# TBL1XR1, Transducin beta like 1 X-linked receptor 1 in Gallus gallus

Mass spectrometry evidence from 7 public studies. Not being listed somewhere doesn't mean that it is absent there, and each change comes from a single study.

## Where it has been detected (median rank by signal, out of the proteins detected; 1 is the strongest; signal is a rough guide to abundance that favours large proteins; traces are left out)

DT40 cells | #2100 of 5100 (2 studies, 1600 to 2700)
bursa of Fabricius (Gallus gallus with Reticuloendotheliosis virus) | #2400 of 5600 (1 study)
midbrain | #3600 of 5800 (1 study)
liver | #3500 of 5300 (1 study)
brain | #4100 of 6300 (1 study)

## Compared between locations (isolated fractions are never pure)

Gallus gallus embryo cells | migrasomes (collagen) vs cell body | 2.5x lower (n=3)
Gallus gallus embryo cells | migrasomes (trypsin) vs cell body | 2.6x lower (n=2)